**WD repeat-containing protein 11 (wdr11), Danio rerio**

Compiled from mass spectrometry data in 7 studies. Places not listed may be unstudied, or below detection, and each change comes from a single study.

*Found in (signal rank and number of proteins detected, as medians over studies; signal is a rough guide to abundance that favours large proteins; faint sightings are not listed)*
- retina — rank 180 of 1300 (1 study)
- brain — rank 270 of 800 (1 study)
- larva — rank 1100 of 6000 (1 study)
- larval trunk — rank 1900 of 6800 (1 study)
- embryo — rank 2400 of 7700 (1 study)
- ventricle — rank 3100 of 5000 (1 study)
- atrium — rank 3200 of 5300 (1 study)
- PAC2 cells — rank 4100 of 6400 (1 study)